## Proteome of human IMR90 lung fibroblasts treated with Inflachromene for five days [1-266 of 2661]

Proliferating early-passage IMR90 human lung fibroblasts were exposed to 10 µM Inflachromene for five days and compared with untreated cells. Inflachromene is a small molecule that binds the chromatin proteins HMGB1 and HMGB2 and dampens inflammatory signalling. Here it served as one of several chronic stressors for comparison with replicative senescence.

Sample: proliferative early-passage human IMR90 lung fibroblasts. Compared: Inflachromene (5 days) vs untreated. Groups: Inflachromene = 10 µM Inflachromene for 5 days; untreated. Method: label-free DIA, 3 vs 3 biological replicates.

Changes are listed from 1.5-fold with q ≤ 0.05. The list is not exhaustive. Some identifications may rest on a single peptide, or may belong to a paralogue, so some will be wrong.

Of 8011 proteins compared, 1140 were higher and 1521 lower in “Inflachromene” than in “untreated”.

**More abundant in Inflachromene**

| symbol | accession | name | fold | replicates agreeing | q |
| --- | --- | --- | --- | --- | --- |
| HSD11B1 | P28845 | 11-beta-hydroxysteroid dehydrogenase 1 | 14× | 3/3 | 2e-05 |
| AKR1C2 | P52895 | Aldo-keto reductase family 1 member C2 | 11× | 3/3 | 1e-06 |
| FTL | P02792 | Ferritin light chain | 10× | 3/3 | 1e-06 |
| FTH1 | P02794 | Ferritin heavy chain | 9.2× | 3/3 | 1e-06 |
| KYNU | Q16719 | Kynureninase | 8.8× | 3/3 | 2e-06 |
| TBXAS1 | P24557 | Thromboxane-A synthase | 7.7× | 3/3 | 4e-06 |
| SRXN1 | Q9BYN0 | Sulfiredoxin-1 | 7.6× | 3/3 | 4e-06 |
| RDH10 | Q8IZV5 | Retinol dehydrogenase 10 | 7× | 3/3 | 1e-06 |
| GDF15 | Q99988 | Growth/differentiation factor 15 | 6.8× | 3/3 | 5e-06 |
| AKR1B10 | O60218 | Aldo-keto reductase family 1 member B10 | 6.6× | 3/3 | 2e-06 |
| RRAD | P55042 | GTP-binding protein RAD | 5.8× | 3/3 | 0.0001 |
| FAM162A | Q96A26 | Protein FAM162A | 5.1× | 3/3 | 1e-06 |
| RRM2B | Q7LG56 | Ribonucleoside-diphosphate reductase subunit M2 B | 5.1× | 3/3 | 1e-05 |
| KITLG | P21583 | Kit ligand | 4.8× | 3/3 | 0.0007 |
| CDKN1A | P38936 | Cyclin-dependent kinase inhibitor 1 | 4.7× | 3/3 | 9e-06 |
| EPHX1 | P07099 | Epoxide hydrolase 1 | 4.6× | 3/3 | 2e-07 |
| CES2 | O00748 | Cocaine esterase | 4.3× | 3/3 | 1e-05 |
| GLRX | P35754 | Glutaredoxin-1 | 4.1× | 3/3 | 4e-06 |
| PTGR1 | Q14914 | Prostaglandin reductase 1 | 4× | 3/3 | 7e-07 |
| GPX1 | P07203 | Glutathione peroxidase 1 | 3.8× | 3/3 | 1e-06 |
| AMPD3 | Q01432 | AMP deaminase 3 | 3.8× | 3/3 | 2e-05 |
| FDXR | P22570 | NADPH:adrenodoxin oxidoreductase, mitochondrial | 3.7× | 3/3 | 6e-06 |
| SYNPO | Q8N3V7 | Synaptopodin | 3.7× | 3/3 | 2e-05 |
| SLC29A4 | Q7RTT9 | Equilibrative nucleoside transporter 4 | 3.7× | 2/2 | 0.004 |
| MANBAL | Q9NQG1 | Protein MANBAL | 3.6× | 3/3 | 0.0001 |
| YPEL5 | P62699 | Protein yippee-like 5 | 3.6× | 3/3 | 5e-06 |
| PIR | O00625 | Pirin | 3.6× | 3/3 | 5e-06 |
| MGST2 | Q99735 | Microsomal glutathione S-transferase 2 | 3.6× | 3/3 | 0.0001 |
| RMDN2 | Q96LZ7 | Regulator of microtubule dynamics protein 2 | 3.6× | 3/3 | 0.0005 |
| AKR1B1 | P15121 | Aldo-keto reductase family 1 member B1 | 3.5× | 3/3 | 3e-06 |
| TNFRSF10D | Q9UBN6 | Tumor necrosis factor receptor superfamily member 10D | 3.5× | 3/3 | 0.0009 |
| HSPB8 | Q9UJY1 | Heat shock protein beta-8 | 3.4× | 3/3 | 1e-05 |
| FBXL8 | Q96CD0 | F-box/LRR-repeat protein 8 | 3.4× | 3/3 | 8e-05 |
| XDH | P47989 | Xanthine dehydrogenase/oxidase | 3.3× | 3/3 | 4e-05 |
| RAB3A | P20336 | Ras-related protein Rab-3A | 3.3× | 3/3 | 7e-05 |
| SELENOM | Q8WWX9 | Selenoprotein M | 3.3× | 3/3 | 0.001 |
| GK | P32189 | Glycerol kinase | 3.2× | 3/3 | 0.0001 |
| LPXN | O60711 | Leupaxin | 3.2× | 3/3 | 0.007 |
| PHLDA3 | Q9Y5J5 | Pleckstrin homology-like domain family A member 3 | 3.2× | 3/3 | 1e-05 |
| OVCA2 | Q8WZ82 | Esterase OVCA2 | 3.2× | 3/3 | 3e-06 |
| CEND1 | Q8N111 | Cell cycle exit and neuronal differentiation protein 1 | 3.2× | 3/3 | 0.0002 |
| FAM210B | Q96KR6 | Protein FAM210B, mitochondrial | 3.2× | 3/3 | 2e-05 |
| GCLC | P48506 | Glutamate--cysteine ligase catalytic subunit | 3.2× | 3/3 | 6e-06 |
| SERPINI1 | Q99574 | Neuroserpin | 3.2× | 3/3 | 0.002 |
| S100A6 | P06703 | Protein S100-A6 | 3.2× | 3/3 | 0.0001 |
| BNIP3 | Q12983 | BCL2/adenovirus E1B 19 kDa protein-interacting protein 3 | 3.2× | 3/3 | 0.0001 |
| MCRIP2 | Q9BUT9 | MAPK regulated corepressor interacting protein 2 | 3.2× | 3/3 | 0.0008 |
| TIGAR | Q9NQ88 | Fructose-2,6-bisphosphatase TIGAR | 3.2× | 3/3 | 8e-06 |
| SGIP1 | Q9BQI5 | SH3-containing GRB2-like protein 3-interacting protein 1 | 3.1× | 3/3 | 0.004 |
| TSPO | TSPO |  | 3.1× | 3/3 | 0.0004 |
| TXNRD1 | Q16881 | Thioredoxin reductase 1, cytoplasmic | 3.1× | 3/3 | 1e-06 |
| PHPT1 | Q9NRX4 | 14 kDa phosphohistidine phosphatase | 3.1× | 3/3 | 9e-06 |
| AK3 | Q9UIJ7 | GTP:AMP phosphotransferase AK3, mitochondrial | 3.1× | 3/3 | 2e-06 |
| RGS20 | O76081 | Regulator of G-protein signaling 20 | 3.1× | 3/3 | 1e-05 |
| SERPINE2 | P07093 | Glia-derived nexin | 3× | 3/3 | 0.0001 |
| GBE1 | Q04446 | 1,4-alpha-glucan-branching enzyme | 3× | 3/3 | 2e-06 |
| SGCD | Q92629 | Delta-sarcoglycan | 3× | 3/3 | 7e-05 |
| PLOD2 | O00469 | Procollagen-lysine,2-oxoglutarate 5-dioxygenase 2 | 3× | 3/3 | 6e-06 |
| HMGA2 | P52926 | High mobility group protein HMGI-C | 3× | 3/3 | 4e-05 |
| FAS | P25445 | Tumor necrosis factor receptor superfamily member 6 | 2.9× | 3/3 | 2e-05 |
| RAB7B | Q96AH8 | Ras-related protein Rab-7b | 2.9× | 3/3 | 0.002 |
| RIOK3 | O14730 | Serine/threonine-protein kinase RIO3 | 2.9× | 3/3 | 0.0004 |
| CALB2 | P22676 | Calretinin | 2.9× | 3/3 | 0.002 |
| SQOR | Q9Y6N5 | Sulfide:quinone oxidoreductase, mitochondrial | 2.9× | 3/3 | 2e-05 |
| RAB4B | P61018 | Ras-related protein Rab-4B | 2.9× | 3/3 | 9e-05 |
| MGST1 | P10620 | Microsomal glutathione S-transferase 1 | 2.9× | 3/3 | 1e-06 |

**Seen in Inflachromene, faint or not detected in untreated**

| gene name | accession | name | replicates detected |
| --- | --- | --- | --- |
| SRPX2 | O60687 | Sushi repeat-containing protein SRPX2 | 3/3 |
| TRIM23 | P36406 | E3 ubiquitin-protein ligase TRIM23 | 3/3 |
| CACHD1 | Q5VU97 | VWFA and cache domain-containing protein 1 | 3/3 |
| TMEM9B | Q9NQ34 | Transmembrane protein 9B | 3/3 |
| CAVIN4 | Q5BKX8 | Caveolae-associated protein 4 | 3/3 |
| BLOC1S2 | Q6QNY1 | Biogenesis of lysosome-related organelles complex 1 subunit 2 | 3/3 |
| UQCC3 | Q6UW78 | Ubiquinol-cytochrome-c reductase complex assembly factor 3 | 3/3 |
| NAALADL2 | Q58DX5 | Inactive N-acetylated-alpha-linked acidic dipeptidase-like protein 2 | 3/3 |
| MAF1 | Q9H063 | Repressor of RNA polymerase III transcription MAF1 homolog | 3/3 |
| CLDN1 | O95832 | Claudin-1 | 3/3 |
| CDKN2C | P42773 | Cyclin-dependent kinase 4 inhibitor C | 3/3 |
| BTRC | Q9Y297 | F-box/WD repeat-containing protein 1A | 3/3 |
| BLOC1S6 | Q9UL45 | Biogenesis of lysosome-related organelles complex 1 subunit 6 | 3/3 |
| BOLA1 | Q9Y3E2 | BolA-like protein 1 | 3/3 |
| GFER | P55789 | FAD-linked sulfhydryl oxidase ALR | 3/3 |
| IPP | Q9Y573 | Actin-binding protein IPP | 3/3 |
| RANBP17 | Q9H2T7 | Ran-binding protein 17 | 3/3 |
| DMPK | Q09013 | Myotonin-protein kinase | 3/3 |
| TXNIP | Q9H3M7 | Thioredoxin-interacting protein | 3/3 |
| GPR137B | O60478 | Integral membrane protein GPR137B | 3/3 |
| VAMP4 | O75379 | Vesicle-associated membrane protein 4 | 3/3 |
| MTG2 | Q9H4K7 | Mitochondrial ribosome-associated GTPase 2 | 3/3 |
| TMEM19 | Q96HH6 | Transmembrane protein 19 | 3/3 |
| SAMD9L | Q8IVG5 | Sterile alpha motif domain-containing protein 9-like | 3/3 |
| BBS1 | Q8NFJ9 | BBSome complex member BBS1 | 3/3 |
| COA6 | Q5JTJ3 | Cytochrome c oxidase assembly factor 6 homolog | 3/3 |
| IFT20 | Q8IY31 | Intraflagellar transport protein 20 homolog | 3/3 |
| ANXA10 | Q9UJ72 | Annexin A10 | 3/3 |
| C18orf32 | Q8TCD1 | UPF0729 protein C18orf32 | 3/3 |
| CCNG1 | P51959 | Cyclin-G1 | 3/3 |
| FBXO2 | Q9UK22 | F-box only protein 2 | 3/3 |
| C1orf122 | Q6ZSJ8 | Uncharacterized protein C1orf122 | 3/3 |
| PATJ | Q8NI35 | InaD-like protein | 3/3 |
| FBXL2 | Q9UKC9 | F-box/LRR-repeat protein 2 | 3/3 |
| NRG1 | Q02297 | Pro-neuregulin-1, membrane-bound isoform | 3/3 |
| RFTN2 | Q52LD8 | Raftlin-2 | 3/3 |
| ABAT | P80404 | 4-aminobutyrate aminotransferase, mitochondrial | 3/3 |
| NINJ1 | Q92982 | Ninjurin-1 | 3/3 |
| HAGHL | Q6PII5 | Hydroxyacylglutathione hydrolase-like protein | 3/3 |
| ANKRD34A | Q69YU3 | Ankyrin repeat domain-containing protein 34A | 3/3 |
| RAB27B | O00194 | Ras-related protein Rab-27B | 3/3 |
| SLC50A1 | Q9BRV3 | Sugar transporter SWEET1 | 3/3 |
| LTO1 | Q8WV07 | Protein LTO1 homolog | 3/3 |
| DYRK1B | Q9Y463 | Dual specificity tyrosine-phosphorylation-regulated kinase 1B | 3/3 |
| COMTD1 | Q86VU5 | Catechol O-methyltransferase domain-containing protein 1 | 3/3 |
| TMEM120B | A0PK00 | Transmembrane protein 120B | 3/3 |
| FAM89A | Q96GI7 | Protein FAM89A | 3/3 |
| RPS6KA6 | Q9UK32 | Ribosomal protein S6 kinase alpha-6 | 3/3 |
| SLC26A6 | Q9BXS9 | Solute carrier family 26 member 6 | 3/3 |
| SLC25A42 | Q86VD7 | Mitochondrial coenzyme A transporter SLC25A42 | 3/3 |
| CSGALNACT1 | Q8TDX6 | Chondroitin sulfate N-acetylgalactosaminyltransferase 1 | 3/3 |
| EPDR1 | Q9UM22 | Mammalian ependymin-related protein 1 | 3/3 |
| SPRED3 | Q2MJR0 | Sprouty-related, EVH1 domain-containing protein 3 | 3/3 |
| GASK1B | Q6UWH4 | Golgi-associated kinase 1B | 3/3 |
| ABCB9 | Q9NP78 | ABC-type oligopeptide transporter ABCB9 | 3/3 |
| ANGPTL4 | Q9BY76 | Angiopoietin-related protein 4 | 3/3 |
| SETD9 | Q8NE22 | SET domain-containing protein 9 | 3/3 |
| TULP4 | Q9NRJ4 | Tubby-related protein 4 | 3/3 |
| SMIM8 | Q96KF7 | Small integral membrane protein 8 | 3/3 |
| TRIM55 | Q9BYV6 | Tripartite motif-containing protein 55 | 3/3 |
| KBTBD8 | Q8NFY9 | Kelch repeat and BTB domain-containing protein 8 | 3/3 |
| PKIG | Q9Y2B9 | cAMP-dependent protein kinase inhibitor gamma | 3/3 |
| AP1S3 | Q96PC3 | AP-1 complex subunit sigma-3 | 3/3 |
| RNLS | Q5VYX0 | Renalase | 3/3 |
| TMEM177 | Q53S58 | Transmembrane protein 177 | 3/3 |
| NCR3LG1 | Q68D85 | Natural cytotoxicity triggering receptor 3 ligand 1 | 3/3 |
| GGACT | Q9BVM4 | Gamma-glutamylaminecyclotransferase | 3/3 |

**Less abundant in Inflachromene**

| symbol | accession | protein name | fold | replicates agreeing | q |
| --- | --- | --- | --- | --- | --- |
| PBK | Q96KB5 | Lymphokine-activated killer T-cell-originated protein kinase | 37× | 3/3 | 3e-07 |
| TK1 | P04183 | Thymidine kinase, cytosolic | 30× | 3/3 | 2e-06 |
| CDK1 | P06493 | Cyclin-dependent kinase 1 | 25× | 3/3 | 1e-06 |
| RRM2 | P31350 | Ribonucleoside-diphosphate reductase subunit M2 | 22× | 3/3 | 1e-07 |
| TOP2A | P11388 | DNA topoisomerase 2-alpha | 19× | 3/3 | 8e-07 |
| KIFC1 | Q9BW19 | Kinesin-like protein KIFC1 | 19× | 2/2 | 2e-06 |
| MCM7 | P33993 | DNA replication licensing factor MCM7 | 18× | 3/3 | 1e-07 |
| MCM6 | Q14566 | DNA replication licensing factor MCM6 | 18× | 3/3 | 3e-07 |
| CHAF1B | Q13112 | Chromatin assembly factor 1 subunit B | 18× | 3/3 | 1e-06 |
| MCM5 | P33992 | DNA replication licensing factor MCM5 | 17× | 3/3 | 1e-07 |
| MCM2 | P49736 | DNA replication licensing factor MCM2 | 17× | 3/3 | 2e-07 |
| MCM4 | P33991 | DNA replication licensing factor MCM4 | 16× | 3/3 | 6e-07 |
| TYMS | P04818 | Thymidylate synthase | 16× | 3/3 | 6e-07 |
| UHRF1 | Q96T88 | E3 ubiquitin-protein ligase UHRF1 | 16× | 3/3 | 1e-07 |
| MCM3 | P25205 | DNA replication licensing factor MCM3 | 15× | 3/3 | 2e-07 |
| PRIM2 | P49643 | DNA primase large subunit | 15× | 3/3 | 2e-06 |
| AOC3 | Q16853 | Amine oxidase [copper-containing] 3 | 12× | 3/3 | 0.0002 |
| WDHD1 | O75717 | WD repeat and HMG-box DNA-binding protein 1 | 12× | 3/3 | 1e-06 |
| SLFN11 | Q7Z7L1 | Schlafen family member 11 | 11× | 2/2 | 7e-06 |
| SERPING1 | P05155 | Plasma protease C1 inhibitor | 10× | 3/3 | 2e-05 |
| COMP | P49747 | Cartilage oligomeric matrix protein | 10× | 3/3 | 4e-05 |
| PCDH12 | Q9NPG4 | Protocadherin-12 | 9.4× | 2/2 | 0.0002 |
| SERPINF1 | P36955 | Pigment epithelium-derived factor | 9.2× | 3/3 | 5e-05 |
| CNTN1 | Q12860 | Contactin-1 | 9× | 3/3 | 6e-05 |
| MAD2L1 | Q13257 | Mitotic spindle assembly checkpoint protein MAD2A | 8.9× | 3/3 | 2e-06 |
| ERCC6L | Q2NKX8 | DNA excision repair protein ERCC-6-like | 8.9× | 2/2 | 4e-05 |
| VNN1 | O95497 | Pantetheinase | 8.8× | 3/3 | 3e-05 |
| ICOSLG | O75144 | ICOS ligand | 8.7× | 3/3 | 0.0002 |
| SLC43A3 | Q8NBI5 | Equilibrative nucleobase transporter 1 | 8.6× | 2/2 | 9e-06 |
| CIP2A | Q8TCG1 | Protein CIP2A | 8.6× | 3/3 | 1e-06 |
| SMC4 | Q9NTJ3 | Structural maintenance of chromosomes protein 4 | 8.4× | 3/3 | 3e-06 |
| CP | P00450 | Ceruloplasmin | 8.2× | 3/3 | 3e-05 |
| FMOD | Q06828 | Fibromodulin | 8.2× | 3/3 | 4e-05 |
| NCAPD2 | Q15021 | Condensin complex subunit 1 | 8.2× | 3/3 | 2e-06 |
| LUM | P51884 | Lumican | 8.1× | 3/3 | 5e-05 |
| NCAPG | Q9BPX3 | Condensin complex subunit 3 | 8.1× | 3/3 | 6e-07 |
| NCAM1 | P13591 | Neural cell adhesion molecule 1 | 8× | 3/3 | 0.0001 |
| POLD3 | Q15054 | DNA polymerase delta subunit 3 | 7.9× | 3/3 | 3e-06 |
| ADAMTS18 | Q8TE60 | A disintegrin and metalloproteinase with thrombospondin motifs 18 | 7.8× | 3/3 | 7e-05 |
| C3 | P01024 | Complement C3 | 7.7× | 3/3 | 3e-05 |
| FABP1 | P07148 | Fatty acid-binding protein, liver | 7.7× | 2/2 | 0.0007 |
| ADAMTS13 | Q76LX8 | A disintegrin and metalloproteinase with thrombospondin motifs 13 | 7.6× | 3/3 | 0.0002 |
| FAM53C | Q9NYF3 | Protein FAM53C | 7.4× | 3/3 | 0.0003 |
| LIG1 | P18858 | DNA ligase 1 | 7.3× | 3/3 | 1e-05 |
| THBS4 | P35443 | Thrombospondin-4 | 7.3× | 3/3 | 2e-05 |
| F11 | P03951 | Coagulation factor XI | 7.3× | 2/2 | 4e-05 |
| KPNA2 | P52292 | Importin subunit alpha-1 | 7.1× | 3/3 | 1e-07 |
| NCAPH | Q15003 | Condensin complex subunit 2 | 7.1× | 3/3 | 6e-06 |
| OMD | Q99983 | Osteomodulin | 6.8× | 2/2 | 9e-05 |
| EFEMP1 | Q12805 | EGF-containing fibulin-like extracellular matrix protein 1 | 6.8× | 3/3 | 9e-05 |
| LCAT | P04180 | Phosphatidylcholine-sterol acyltransferase | 6.8× | 3/3 | 9e-05 |
| CHEK1 | O14757 | Serine/threonine-protein kinase Chk1 | 6.6× | 3/3 | 1e-05 |
| H1-1 | Q02539 | Histone H1.1 | 6.5× | 3/3 | 2e-05 |
| PKP1 | Q13835 | Plakophilin-1 | 6.2× | 3/3 | 0.03 |
| MST1 | P26927 | Hepatocyte growth factor-like protein | 6.2× | 2/2 | 0.001 |
| PROS1 | P07225 | Vitamin K-dependent protein S | 6.1× | 3/3 | 3e-05 |
| SERPINA10 | Q9UK55 | Protein Z-dependent protease inhibitor | 5.9× | 3/3 | 9e-05 |
| FEN1 | P39748 | Flap endonuclease 1 | 5.9× | 3/3 | 4e-07 |
| SMC2 | O95347 | Structural maintenance of chromosomes protein 2 | 5.9× | 3/3 | 2e-06 |
| POLD1 | P28340 | DNA polymerase delta catalytic subunit | 5.9× | 3/3 | 2e-06 |
| ZBED1 | O96006 | E3 SUMO-protein ligase ZBED1 | 5.9× | 3/3 | 0.0001 |
| STRBP | Q96SI9 | Spermatid perinuclear RNA-binding protein | 5.8× | 2/2 | 0.0005 |
| CPN1 | P15169 | Carboxypeptidase N catalytic chain | 5.8× | 3/3 | 0.0002 |
| MSH6 | P52701 | DNA mismatch repair protein Msh6 | 5.7× | 3/3 | 7e-06 |
| IL1RAP | Q9NPH3 | Interleukin-1 receptor accessory protein | 5.7× | 3/3 | 0.0001 |
| COL9A1 | P20849 | Collagen alpha-1(IX) chain | 5.7× | 3/3 | 3e-05 |

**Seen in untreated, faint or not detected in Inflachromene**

| symbol | accession | protein | replicates detected |
| --- | --- | --- | --- |
| FAT3 | Q8TDW7 | Protocadherin Fat 3 | 3/3 |
| KIF15 | Q9NS87 | Kinesin-like protein KIF15 | 3/3 |
| ANLN | Q9NQW6 | Anillin | 3/3 |
| IQGAP3 | Q86VI3 | Ras GTPase-activating-like protein IQGAP3 | 3/3 |
| BUB1B | O60566 | Mitotic checkpoint serine/threonine-protein kinase BUB1 beta | 3/3 |
| SYNE2 | Q8WXH0 | Nesprin-2 | 3/3 |
| NCAPG2 | Q86XI2 | Condensin-2 complex subunit G2 | 3/3 |
| IVNS1ABP | Q9Y6Y0 | Influenza virus NS1A-binding protein | 3/3 |
| PRR11 | Q96HE9 | Proline-rich protein 11 | 3/3 |
| POLE | Q07864 | DNA polymerase epsilon catalytic subunit A | 3/3 |
| GINS4 | Q9BRT9 | DNA replication complex GINS protein SLD5 | 3/3 |
| POLA1 | P09884 | DNA polymerase alpha catalytic subunit | 3/3 |
| APOBEC3B | Q9UH17 | DNA dC->dU-editing enzyme APOBEC-3B | 3/3 |
| KIF23 | Q02241 | Kinesin-like protein KIF23 | 3/3 |
| SPAG5 | Q96R06 | Sperm-associated antigen 5 | 3/3 |
| TIE1 | P35590 | Tyrosine-protein kinase receptor Tie-1 | 3/3 |
| DLGAP5 | Q15398 | Disks large-associated protein 5 | 3/3 |
| RACGAP1 | Q9H0H5 | Rac GTPase-activating protein 1 | 3/3 |
| PLK1 | P53350 | Serine/threonine-protein kinase PLK1 | 3/3 |
| DIAPH3 | Q9NSV4 | Protein diaphanous homolog 3 | 3/3 |
| FANCI | Q9NVI1 | Fanconi anemia group I protein | 3/3 |
| NDC80 | O14777 | Kinetochore protein NDC80 homolog | 3/3 |
| TPX2 | Q9ULW0 | Targeting protein for Xklp2 | 3/3 |
| MASTL | Q96GX5 | Serine/threonine-protein kinase greatwall | 3/3 |
| SPC24 | Q8NBT2 | Kinetochore protein Spc24 | 3/3 |
| CENPF | P49454 | Centromere protein F | 3/3 |
| SPC25 | Q9HBM1 | Kinetochore protein Spc25 | 3/3 |
| HAUS2 | Q9NVX0 | HAUS augmin-like complex subunit 2 | 3/3 |
| CCNB1 | P14635 | G2/mitotic-specific cyclin-B1 | 3/3 |
| FANCD2 | Q9BXW9 | Fanconi anemia group D2 protein | 3/3 |
| MKI67 | P46013 | Proliferation marker protein Ki-67 | 3/3 |
| MMS22L | Q6ZRQ5 | Protein MMS22-like | 3/3 |
| KIF4A | O95239 | Chromosome-associated kinesin KIF4A | 3/3 |
| NUF2 | Q9BZD4 | Kinetochore protein Nuf2 | 3/3 |
| SHCBP1 | Q8NEM2 | SHC SH2 domain-binding protein 1 | 3/3 |
| SPARCL1 | Q14515 | SPARC-like protein 1 | 3/3 |
| SKA3 | Q8IX90 | Spindle and kinetochore-associated protein 3 | 3/3 |
| PRC1 | O43663 | Protein regulator of cytokinesis 1 | 3/3 |
| HELLS | Q9NRZ9 | Lymphoid-specific helicase | 3/3 |
| CIT | O14578 | Citron Rho-interacting kinase | 3/3 |
| WDR76 | Q9H967 | WD repeat-containing protein 76 | 3/3 |
| KIF22 | Q14807 | Kinesin-like protein KIF22 | 3/3 |
| AURKB | Q96GD4 | Aurora kinase B | 3/3 |
| KIF20A | O95235 | Kinesin-like protein KIF20A | 3/3 |
| RAD18 | Q9NS91 | E3 ubiquitin-protein ligase RAD18 | 3/3 |
| ORC6 | Q9Y5N6 | Origin recognition complex subunit 6 | 3/3 |
| CDC45 | O75419 | Cell division control protein 45 homolog | 3/3 |
| BUB1 | O43683 | Mitotic checkpoint serine/threonine-protein kinase BUB1 | 3/3 |
| CCNB2 | O95067 | G2/mitotic-specific cyclin-B2 | 3/3 |
| GINS2 | Q9Y248 | DNA replication complex GINS protein PSF2 | 3/3 |
| AURKA | O14965 | Aurora kinase A | 3/3 |
| PRIM1 | P49642 | DNA primase small subunit | 3/3 |
| CENPM | Q9NSP4 | Centromere protein M | 3/3 |
| CEP55 | Q53EZ4 | Centrosomal protein of 55 kDa | 3/3 |
| CDC20 | Q12834 | Cell division cycle protein 20 homolog | 3/3 |
| GINS1 | Q14691 | DNA replication complex GINS protein PSF1 | 3/3 |
| ASPM | Q8IZT6 | Abnormal spindle-like microcephaly-associated protein | 3/3 |
| CKAP2 | Q8WWK9 | Cytoskeleton-associated protein 2 | 3/3 |
| CDCA8 | Q53HL2 | Borealin | 3/3 |
| CLDN4 | O14493 | Claudin-4 | 3/3 |
| CCNA2 | P20248 | Cyclin-A2 | 3/3 |
| ATAD2 | Q6PL18 | ATPase family AAA domain-containing protein 2 | 3/3 |
| KIF20B | Q96Q89 | Kinesin-like protein KIF20B | 3/3 |
| IRAK3 | Q9Y616 | Interleukin-1 receptor-associated kinase 3 | 3/3 |
| RBL1 | P28749 | Retinoblastoma-like protein 1 | 3/3 |
| INCENP | Q9NQS7 | Inner centromere protein | 3/3 |
| NCAPH2 | Q6IBW4 | Condensin-2 complex subunit H2 | 3/3 |

Many of the increased proteins are antioxidant and detoxifying enzymes typical of an NRF2 response: AKR1C2, AKR1B10, both ferritin chains, sulfiredoxin-1, pirin and MGST2. They rise alongside p53 targets such as CDKN1A (p21), GDF15, RRM2B and FDXR. DNA replication factors fall steeply, including MCM2–7, TK1, TYMS and RRM2, which points to cells leaving the cell cycle.